## Pancreatic islets of NOD mice lacking insulin-degrading enzyme compared with wild type

Insulin-degrading enzyme (IDE) is a ubiquitous zinc metalloprotease with a high affinity for insulin, and it is genetically associated with type 2 diabetes. Islets were isolated from NOD mice, which develop autoimmune diabetes, that either lack the Ide gene or are wild type, and their proteomes were compared by label-free quantification.

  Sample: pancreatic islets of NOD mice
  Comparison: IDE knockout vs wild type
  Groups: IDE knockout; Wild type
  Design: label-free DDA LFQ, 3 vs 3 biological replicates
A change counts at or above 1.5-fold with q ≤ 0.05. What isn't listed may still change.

Of 2583 proteins tested, none was higher and 2 lower in “IDE knockout” than in “Wild type”.

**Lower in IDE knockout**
  Bifunctional phosphoribosylaminoimidazole carboxylase/phosphoribosylaminoimidazole succinocarboxamide synthetase (Paics) — 8.7×, 3/3 agree

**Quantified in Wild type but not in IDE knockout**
  Insulin-degrading enzyme (Ide) — 3/3 replicates

IDE itself was detected only in wild-type islets, which confirms the knockout. PAICS, an enzyme of de novo purine synthesis, is also lower in knockout islets, by about 8.7-fold.